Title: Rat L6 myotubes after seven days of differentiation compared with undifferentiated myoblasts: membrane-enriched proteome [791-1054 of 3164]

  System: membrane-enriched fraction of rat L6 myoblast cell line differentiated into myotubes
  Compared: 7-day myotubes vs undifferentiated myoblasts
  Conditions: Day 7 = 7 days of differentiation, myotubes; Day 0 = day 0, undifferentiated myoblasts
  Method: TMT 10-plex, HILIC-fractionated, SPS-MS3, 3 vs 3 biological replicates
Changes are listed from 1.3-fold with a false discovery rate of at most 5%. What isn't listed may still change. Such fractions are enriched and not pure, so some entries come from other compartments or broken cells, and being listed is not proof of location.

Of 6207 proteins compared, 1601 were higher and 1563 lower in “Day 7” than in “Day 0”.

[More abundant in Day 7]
gene name,protein id,description,factor,q
Arhgef5,E9PT59,Protein Arhgef5,2.1×,0.003
Iars2,A0A0G2K261,Protein Iars2,2.1×,0.0001
Plekhf2,B1WBV4,"Pleckstrin homology domain containing, family F (With FYVE domain) member 2",2.1×,0.003
Mff,A0A0G2KAL9,"Isoform of Q4KM98, Mitochondrial fission factor",2×,0.002
Klc4,Q5PQM2,Kinesin light chain 4,2×,0.0007
Sirt5,Q68FX9,"NAD-dependent protein deacylase sirtuin-5, mitochondrial",2×,0.0002
Galc,G3V6H1,Protein Galc,2×,0.006
Snx17,Q6AYS6,Sorting nexin-17,2×,5e-05
Vps37c,B5DFF4,Protein LOC100910929,2×,0.0006
A0A0G2K5D3,A0A0G2K5D3,Uncharacterized protein,2×,0.0005
Acadvl,Q5M9H2,"Isoform of P45953, Acyl-Coenzyme A dehydrogenase, very long chain",2×,0.0001
Brd1,D3ZUW8,Bromodomain containing 1 (Predicted),2×,0.003
Cbr3,B2GV72,Carbonyl reductase [NADPH] 3,2×,0.0003
Sucla2,F1LM47,Succinyl-CoA ligase subunit beta,2×,4e-05
Wdr75,A0A0G2K9A7,Protein Wdr75,2×,0.001
Arhgef10l,M0RBM9,Protein Arhgef10l,2×,0.0002
Guk1,E9PTV0,"Guanylate kinase 1, isoform CRA_a",2×,0.0003
Eef2k,P70531,Eukaryotic elongation factor 2 kinase,2×,0.0007
Ctsd,P24268,Cathepsin D,2×,7e-05
Cul4a,B2RYJ3,Protein Cul4a,2×,8e-05
Aagab,Q9R0Z7,Alpha- and gamma-adaptin-binding protein p34,2×,0.0005
Col4a3bp,D4ACN6,"Procollagen, type IV, alpha 3 (Goodpasture antigen) binding protein (Predicted), isoform CRA_a",2×,0.0002
Pin1,B0BNL2,"Peptidylprolyl cis/trans isomerase, NIMA-interacting 1",2×,0.0003
Stk38l,A4GW50,Protein Stk38l,2×,0.002
Acad8,M0RDK9,Protein Acad8,2×,0.001
Olfml2a,D3ZMR0,Protein Olfml2a,2×,0.0002
Slc22a5,A0A0G2JVF2,"Isoform of O70594, Solute carrier family 22 member 5",2×,0.001
Prdx2,A0A0G2JSH9,"Isoform of P35704, Peroxiredoxin-2",2×,7e-05
Kif16b,D3ZFN9,Kinesin-like protein,2×,0.0006
Nap1l4,Q5U2Z3,Nucleosome assembly protein 1-like 4,2×,0.0003
Kmt2d,A0A0G2JVD6,"Isoform of P80385, 5'-AMP-activated protein kinase subunit gamma-1",2×,0.0002
Mdh1,O88989,"Malate dehydrogenase, cytoplasmic",2×,0.0003
Aptx,Q8K4H4,Aprataxin,2×,0.001
Vps39,E9PT04,"Isoform of A0A0G2KA50, Protein Vps39",2×,0.0002
Mecr,Q9Z311,"Enoyl-[acyl-carrier-protein] reductase, mitochondrial",2×,0.0005
Pdcd2l,D3ZSC2,Protein Pdcd2l,2×,0.004
Phpt1,D3ZP47,"Phosphohistidine phosphatase 1 (Predicted), isoform CRA_a",2×,0.0006
Nadk2,A0A096MKG5,"Isoform of Q1HCL7, NAD kinase 2, mitochondrial",2×,0.003
Ndufaf5,B2GV71,"Arginine-hydroxylase NDUFAF5, mitochondrial",2×,0.009
Nudt5,Q6AY63,ADP-sugar pyrophosphatase,2×,0.001
Cpt2,P18886,"Carnitine O-palmitoyltransferase 2, mitochondrial",2×,5e-05
Lgmn,Q5PPG2,"Isoform of Q9R0J8, Legumain",2×,0.0001
Nsg2,Q3KR51,Neuronal vesicle trafficking-associated protein 2,2×,0.04
Sgsh,M0R7I5,Protein Sgsh,2×,0.0004
Acat1,P17764,"Acetyl-CoA acetyltransferase, mitochondrial",2×,0.0001
Prkaca,A1L1M0,"Isoform of P27791, Protein kinase, cAMP-dependent, catalytic, alpha",2×,0.0004
Trnt1,Q4VBH2,Protein LOC100911093,2×,0.0006
Igfbp6,P35572,Insulin-like growth factor-binding protein 6,2×,9e-05
Mob4,Q9QYW3,MOB-like protein phocein,2×,0.0001
Hdac4,Q99P99,Histone deacetylase 4,2×,0.01
Dcaf11,Q5M9G8,DDB1- and CUL4-associated factor 11,2×,0.0005
LOC102550385,D3ZYM7,Protein Lyrm4,2×,0.001
Akr1a1,P51635,Aldo-keto reductase family 1 member A1,2×,0.0002
Csnk1a1,D3ZRE3,"Isoform of P97633, Casein kinase I isoform alpha",2×,0.0004
Pmpca,P20069,Mitochondrial-processing peptidase subunit alpha,2×,0.0001
Pold3,F6T1W7,Protein Pold3,2×,0.002
Oxsr1,D3ZUC9,Oxidative-stress responsive 1 (Predicted),2×,9e-05
Pfn2,D3ZDU5,"Isoform of Q9EPC6, Profilin",2×,0.0002
Cryz,Q6AYT0,Quinone oxidoreductase,2×,0.004
Qdpr,P11348,Dihydropteridine reductase,2×,0.0002
Trim3,G3V8D6,"Isoform of O70277, Tripartite motif protein 3, isoform CRA_a",2×,9e-05
Cmas,Q5M963,"Isoform of P69060, Cytidine monophosphate N-acetylneuraminic acid synthetase",2×,6e-05
Rnf122,F1LZF5,Protein Rnf122,2×,0.0004
Ethe1,B0BNJ4,Ethylmalonic encephalopathy 1,2×,0.0002
Crk,Q63768,Adapter molecule crk,2×,8e-05
Mtif3,B0BNE9,LOC684274 protein,2×,0.002
Fxr1,Q5XI81,RNA-binding protein FXR1,2×,0.0001
Sgca,D3ZDQ9,Protein Sgca,2×,4e-05
Ndufaf7,Q5XI79,"Protein arginine methyltransferase NDUFAF7, mitochondrial",2×,0.001
Uprt,D4ABC7,Protein Uprt,2×,0.002
Mtx3,D3ZNK1,Protein Mtx3,2×,0.0002
Galk2,Q5XIG6,N-acetylgalactosamine kinase,2×,0.0006
Pcyt1a,P19836,Choline-phosphate cytidylyltransferase A,2×,0.0001
Atpaf2,D3ZTW7,"ATP synthase mitochondrial F1 complex assembly factor 2 (Predicted), isoform CRA_c",2×,0.0004
Cryab,P23928,Alpha-crystallin B chain,2×,0.0004
Sh3glb2,A0A0G2K9P4,"Isoform of Q5PPJ9, Endophilin-B2",2×,0.0004
Fbxo4,D3ZIH4,F-box only protein 4 (Predicted),2×,0.0008
Gnl1,Q6MG06,Guanine nucleotide-binding protein-like 1,2×,8e-05
Akr7a2,Q8CG45,Aflatoxin B1 aldehyde reductase member 2,2×,0.0004
Rab11fip5,A0A0G2K1W1,Protein Rab11fip5,1.9×,0.0001
Fyttd1,Q7TQ84,UAP56-interacting factor,1.9×,6e-05
Mettl2b,D3ZQ63,Protein Mettl2b,1.9×,0.02
Cilp,D3ZGB8,Protein Cilp,1.9×,0.002
Nudt2,Q6PEC0,Bis(5'-nucleosyl)-tetraphosphatase [asymmetrical],1.9×,0.02
Hnrnpll,D4A3E1,Protein Hnrnpll,1.9×,0.0001
Srp19,B2RZ66,Protein Srp19,1.9×,0.0004
Fdxr,P56522,"NADPH:adrenodoxin oxidoreductase, mitochondrial",1.9×,0.0003
Got1,P13221,"Aspartate aminotransferase, cytoplasmic",1.9×,0.0003
Psmd7,D4AEH3,"Proteasome (Prosome, macropain) 26S subunit, non-ATPase, 7 (Predicted)",1.9×,7e-05
Frg1,D3ZZK8,Protein Frg1,1.9×,0.0003
Usp5,D3ZVQ0,Protein LOC100911959,1.9×,8e-05
Ppp1r12b,D3ZIC4,Protein phosphatase 1 regulatory subunit,1.9×,0.03
Nutf2,P61972,Nuclear transport factor 2,1.9×,0.0004
Asah1,Q6P7S1,Acid ceramidase,1.9×,0.0003
Gdpd1,A0A0G2K8E7,"Isoform of Q0VGK4, Glycerophosphodiester phosphodiesterase domain-containing protein 1",1.9×,4e-05
Hnrnpf,Q794E4,Heterogeneous nuclear ribonucleoprotein F,1.9×,9e-05
Fh,P14408,"Fumarate hydratase, mitochondrial",1.9×,0.0001
Adamtsl4,Q4FZU4,ADAMTS-like protein 4,1.9×,0.0005
Wdr59,D3ZGZ9,Protein Wdr59,1.9×,0.006
Psmd2,Q4FZT9,26S proteasome non-ATPase regulatory subunit 2,1.9×,0.0004
Gk,Q63060,Glycerol kinase,1.9×,4e-05
Fam98b,D4AE02,Protein Fam98b,1.9×,0.0005
Ywhag,P61983,14-3-3 protein gamma,1.9×,5e-05
Ppa2,D4A830,Protein Ppa2,1.9×,0.0004
Fam171a2,D3ZT47,Protein Fam171a2,1.9×,3e-05
Ptrf,G3V8L9,"Isoform of P85125, Polymerase I and transcript release factor",1.9×,6e-05
Nit2,Q497B0,Omega-amidase NIT2,1.9×,0.0004
Capza2,Q3T1K5,F-actin-capping protein subunit alpha-2,1.9×,8e-05
Nog,G3V8X8,"Isoform of Q62809, Noggin",1.9×,0.009
Stk39,O88506,STE20/SPS1-related proline-alanine-rich protein kinase,1.9×,0.01
Mob2,D3ZLX3,Protein Mob2,1.9×,0.001
Pcmtd1,D4A629,Protein Pcmtd1,1.9×,0.0006
Prdx6,O35244,Peroxiredoxin-6,1.9×,0.0001
Vps29,A0A0G2JTS3,"Isoform of B2RZ78, Vacuolar protein sorting-associated protein 29",1.9×,0.0003
Nit1,Q7TQ94,Deaminated glutathione amidase,1.9×,0.0003
Ccs,A0A0G2JSZ9,"Isoform of Q9JK72, Copper chaperone for superoxide dismutase",1.9×,0.0005
Pggt1b,P53610,Geranylgeranyl transferase type-1 subunit beta,1.9×,0.0007
Akap6,G3V6M0,"Isoform of Q9WVC7, A kinase (PRKA) anchor protein 6",1.9×,0.003
Ldhb,P42123,L-lactate dehydrogenase B chain,1.9×,0.0005
Rgs3,A0A0G2K1B5,"Isoform of P49797, Regulator of G-protein-signaling 3",1.9×,0.006
Ubxn1,Q499N6,UBX domain-containing protein 1,1.9×,0.0007
Sntb2,D3ZMX6,Protein Sntb2,1.9×,0.0001
Commd1,B0BNB1,Commd1 protein,1.9×,0.007
Q66H33,Q66H33,Uncharacterized protein C3orf38 homolog,1.9×,0.01
Idh2,P56574,"Isocitrate dehydrogenase [NADP], mitochondrial",1.9×,4e-05
Ppm1e,Q80Z30,Protein phosphatase 1E,1.9×,0.0005
Dctn4,Q9QUR2,Dynactin subunit 4,1.9×,0.002
Pura,F1LPS8,"Isoform of P86252, Transcriptional activator protein Pur-alpha",1.9×,0.01
Eif2b2,F7EVX2,"Isoform of Q62818, Translation initiation factor eIF-2B subunit beta",1.9×,0.0006
Ubtf,P25977,Nucleolar transcription factor 1,1.9×,0.0002
Tmem201,D3ZBW3,Protein Tmem201,1.9×,0.0002
Rtcb,Q6AYT3,RNA-splicing ligase RtcB homolog,1.9×,5e-05

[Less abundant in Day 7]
symbol,accession,protein,factor,q
MGC108823,Q5FVQ6,Interferon-gamma-inducible GTPase Ifgga3 protein,2.2×,0.008
Dpm1,D4A8N1,Protein Dpm1,2.2×,4e-05
Itga3,D3ZCG9,"Isoform of D3ZQM3, Integrin alpha 3 variant A",2.2×,2e-05
Ckap4,D3ZH41,Cytoskeleton-associated protein 4 (Predicted),2.2×,3e-05
Abcg3l1,Q4KM08,"ATP-binding cassette, sub-family G (WHITE), member 3-like 1",2.2×,0.003
Stt3b,B2RYD7,Protein Stt3b,2.2×,4e-05
Sptlc2,Q3B7D2,Serine palmitoyltransferase 2,2.2×,3e-05
Hs6st1,D4A6E6,Heparan sulfate 6-O-sulfotransferase 1 (Predicted),2.2×,0.0002
Kif14,D3ZE01,Kinesin-like protein,2.1×,0.003
Flnb,A0A0G2JXT8,Protein Flnb,2.1×,4e-05
Surf6,Q5BJZ4,Protein Surf6,2.1×,5e-05
Yes1,F1LM93,Tyrosine-protein kinase Yes,2.1×,3e-05
Ccdc8,P62521,Coiled-coil domain-containing protein 8,2.1×,4e-05
Stom,Q5XI04,Protein Stom,2.1×,0.0006
Stt3a,A0A0G2JWH5,"Isoform of Q91ZN7, Protein Stt3a",2.1×,2e-05
Ncapd2,A0A0G2JWH3,Condensin complex subunit 1,2.1×,3e-05
Tmem165,Q4V899,Putative divalent cation/proton antiporter TMEM165,2.1×,0.0001
LOC100911356,G3V907,"Isoform of Q9QYU1, Peroxisomal biogenesis factor 19",2.1×,0.0006
Kansl1,A0A0G2K8Z6,Protein Kansl1,2.1×,0.009
Gnptab,D3ZKE0,Protein Gnptab,2.1×,5e-05
Tspan9,D4AAV9,Tetraspanin,2.1×,0.0001
Yipf3,Q6TUD4,Protein YIPF3,2.1×,3e-05
Nipsnap3b,Q5M949,Nipsnap homolog 3A (C. elegans),2.1×,0.0004
Pdgfrb,Q05030,Platelet-derived growth factor receptor beta,2.1×,0.0001
Sfxn1,Q6AYS2,"Isoform of Q63965, Sideroflexin",2.1×,7e-05
Igf1r,P24062,Insulin-like growth factor 1 receptor,2.1×,2e-05
Rbmx,Q4V898,"RNA-binding motif protein, X chromosome",2.1×,0.0001
Adgra2,D4ADC7,Protein Adgra2,2.1×,7e-05
Ctnna1,Q5U302,"Catenin (Cadherin associated protein), alpha 1",2.1×,0.002
Lmf2,A1L1J9,Lipase maturation factor 2,2.1×,0.0002
Ndc1,Q6AXN4,Nucleoporin NDC1,2.1×,7e-05
Agpat4,A0A0G2JWH4,"Isoform of Q924S1, 1-acyl-sn-glycerol-3-phosphate acyltransferase delta",2.1×,3e-05
Slc25a1,P32089,"Tricarboxylate transport protein, mitochondrial",2.1×,0.0001
Atm,D4ACL8,"Ataxia telangiectasia mutated homolog (Human) (Mapped), isoform CRA_a",2.1×,0.0006
Pxylp1,Q66H78,2-phosphoxylose phosphatase 1,2.1×,0.01
Praf2,A0A0G2JTX2,Protein Praf2,2.1×,6e-05
Abcc3,O88563,ATP-binding cassette sub-family C member 3,2.1×,6e-05
Myo5a,A0A0G2K4Y7,"Isoform of Q9QYF3, Unconventional myosin-Va",2.1×,9e-05
Tmem179b,D3ZRN1,Protein Tmem179b,2.1×,0.0003
Mpzl1,Q6AYT8,Myelin protein zero-like protein 1,2.1×,0.0001
Lrrc16a,A0A0G2JXG7,Protein Lrrc16a,2.1×,0.0002
Creb3l1,Q66HA2,Cyclic AMP-responsive element-binding protein 3-like protein 1,2.1×,0.0008
Ndufv3,G3V644,"Isoform of Q6PCU8, NADH dehydrogenase (Ubiquinone) flavoprotein 3-like, isoform CRA_a",2.1×,4e-05
Mks1,F1LSL4,"Isoform of Q499Q5, Meckel syndrome type 1 protein homolog",2.1×,0.002
Rdh11,Q6TUD3,NADP-retinol dehydrogenase,2.1×,8e-05
Ror1,D3ZZ97,Tyrosine-protein kinase transmembrane receptor,2.1×,0.002
Coro1c,G3V624,Coronin,2.1×,0.0001
Pcna,P04961,Proliferating cell nuclear antigen,2.1×,3e-05
Pnmal1,D3ZA53,Protein Pnmal1,2.1×,0.0002
Epha3,G3V9D5,"Isoform of O08680, Ephrin type-A receptor 3",2.1×,5e-05
Srpr,Q3KRC3,Protein Srpr,2.1×,3e-05
Baiap2,F1LML9,"Isoform of Q6GMN2, Brain-specific angiogenesis inhibitor 1-associated protein 2",2.1×,0.0001
Usp33,F1LPJ7,Protein Usp33,2.1×,0.001
Tmem39a,Q5U2V9,Transmembrane protein 39A,2.1×,0.003
Phactr4,M0R7T1,Phosphatase and actin regulator,2.1×,0.002
Gpr176,Q64017,Probable G-protein coupled receptor 176,2.1×,7e-05
Postn,D3ZAF5,"Periostin, osteoblast specific factor (Predicted), isoform CRA_a",2.1×,0.0007
Frs2,A0A0G2JZZ5,Protein Frs2,2.1×,0.0007
Ficd,Q6AY47,Protein adenylyltransferase FICD,2.1×,0.008
Clcn5,P51796,H(+)/Cl(-) exchange transporter 5,2.1×,8e-05
Eif2ak3,Q9Z1Z1,Eukaryotic translation initiation factor 2-alpha kinase 3,2.1×,0.02
Cap1,Q08163,Adenylyl cyclase-associated protein 1,2.1×,3e-05
Tmem189,A0A0G2JUA8,Protein Tmem189,2.1×,0.0004
Gfpt1,A0A0G2KB56,"Isoform of P82808, Glutamine fructose-6-phosphate transaminase 1, isoform CRA_a",2.1×,0.0001
Cdan1,D4A1U4,Protein Cdan1,2.1×,0.001
Pdlim2,Q6AYD6,PDZ and LIM domain protein 2,2.1×,0.004
Ddah2,Q6MG60,Putative hydrolase DDAH2,2.1×,0.003
Gltscr2,Q6QLN3,Glioma tumor suppressor candidate region gene 2,2.1×,7e-05
Bfar,Q5PQN2,Bifunctional apoptosis regulator,2.1×,6e-05
Atf6,G3V909,Cyclic AMP-dependent transcription factor ATF-6 alpha,2×,5e-05
Asf1a,D3ZFM1,"ASF1 anti-silencing function 1 homolog A (S. cerevisiae) (Predicted), isoform CRA_a",2×,0.0005
Clcc1,Q9WU61,Chloride channel CLIC-like protein 1,2×,5e-05
Rgs19,O70521,Regulator of G-protein signaling 19,2×,0.0003
Naglu,D3ZZL3,Protein Naglu,2×,0.001
Slc39a14,D3ZZM0,Protein Slc39a14,2×,0.0002
RGD1311458,Q5I0D2,Protein RGD1311458,2×,0.0008
Apobec3b,F7EWS7,"Isoform of P60705, Protein Apobec3b",2×,0.02
Tbl2,A0A096MJZ2,Protein Tbl2,2×,3e-05
Tmem237,A0A0G2K7G5,Protein Tmem237,2×,0.0004
B4galt5,A0A0G2K3K5,Protein B4galt5,2×,0.0003
Fbln1,D3ZQ25,Fibulin-1,2×,0.001
H1fx,D3ZIX4,Protein H1fx,2×,0.0001
Zdhhc20,E9PT74,Palmitoyltransferase,2×,7e-05
Tgfb3,Q07258,Transforming growth factor beta-3 proprotein,2×,0.002
Cyp4f5,P51870,Cytochrome P450 4F5,2×,8e-05
Tmem17,Q5HZE5,Transmembrane protein 17,2×,0.001
Rap2a,A0A0G2JTW1,Protein Rap2a,2×,0.001
Cav2,A0A0A0MXU8,"Isoform of Q2IBC5, Caveolin",2×,6e-05
Mgat5,A9CMA3,"Isoform of Q08834, Alpha-1,6-mannosyl-glycoprotein 6-beta-N-acetylglucosaminyltransferase",2×,0.009
Clptm1l,D4A416,Protein Clptm1l,2×,4e-05
Tpd52,A0A0G2K865,Protein Tpd52,2×,9e-05
Rangap1,F1MAA5,Protein Rangap1,2×,0.0001
Mdc1,Q5U2M8,Mediator of DNA damage checkpoint protein 1,2×,5e-05
Rab43,Q53B90,Ras-related protein Rab-43,2×,0.0002
Kmt2a,F1M0L3,Protein Kmt2a,2×,0.0004
Vasn,D3ZAE6,Protein Vasn,2×,0.0003
Smim19,F1LVG4,Protein Smim19,2×,0.01
Lrrc75a,F1LUK1,Protein Lrrc75a,2×,0.002
Cbx1,D4A3T3,Protein Cbx1,2×,0.0004
Spcs2,D3ZD11,Protein Spcs2,2×,6e-05
Adam19,D3ZPM7,Protein Adam19,2×,5e-05
Ptprd,M0RB22,Protein Ptprd,2×,0.0001
Tpst1,Q3KR92,Protein-tyrosine sulfotransferase 1,2×,7e-05
Pcdhgc3,A0A0G2K9D7,Protein Pcdhgc3,2×,5e-05
Gpat4,Q0ZFS7,"1-acylglycerol-3-phosphate O-acyltransferase 6 (Lysophosphatidic acid acyltransferase, zeta)",2×,4e-05
Lman2,B0BNG3,Lman2 protein,2×,3e-05
Atp7a,P70705,Copper-transporting ATPase 1,2×,4e-05
Mmp15,D3ZCG5,Protein Mmp15,2×,0.0001
Ccdc126,B5DEZ3,Ccdc126 protein,2×,0.0002
Arhgap23,F1M2D4,Protein Arhgap23,2×,0.0001
Pard6g,E9PT71,Protein Pard6g,2×,0.01
Tm9sf3,D3ZUD8,Protein Tm9sf3,2×,6e-05
Ktn1,D4A4Z9,Protein Ktn1,2×,7e-05
Tagln2,Q5XFX0,Transgelin-2,2×,4e-05
Nras,Q04970,GTPase NRas,2×,0.0002
Mospd3,Q4KLG1,Motile sperm domain containing 3,2×,0.001
Clcn3,P51792,H(+)/Cl(-) exchange transporter 3,2×,0.0003
Cdc42ep1,A1A5P0,Cdc42 effector protein 1,2×,9e-05
Pld1,A0A0G2K5R0,"Isoform of P70496, Phospholipase D1",2×,0.0004
Tmem208,D4A266,Protein Tmem208,2×,0.0004
Spp1,P08721,Osteopontin,2×,0.001
Snx25,F1M998,Protein Snx25,2×,0.005
Shisa2,D3ZWR8,Protein Shisa2,2×,0.0004
Cyfip1,D4A8H8,Cytoplasmic FMR1 interacting protein 1 (Predicted),2×,5e-05
Arl15,F1M6C4,Protein Arl15,2×,0.0003
Ctnnd1,D3ZZZ9,"Catenin (Cadherin associated protein), delta 1 (Predicted), isoform CRA_a",2×,4e-05
Arhgap29,F1LPZ1,"Isoform of Q5PQJ5, Rho GTPase activating protein 29",2×,0.0002
Lzts2,F7FLS6,"Isoform of Q3LUD4, Leucine zipper putative tumor suppressor 2",2×,0.0008
Ddx54,D3ZHY6,Protein Ddx54,2×,6e-05
Gsg2,M0RBT0,Protein Gsg2,2×,0.003
Dnajc25,F1LQT0,"Isoform of Q5BJW9, DnaJ homolog subfamily C member 25",2×,9e-05
Abcg3l3,E9PTX2,"Isoform of D4A896, Protein Abcg3l3",2×,0.0004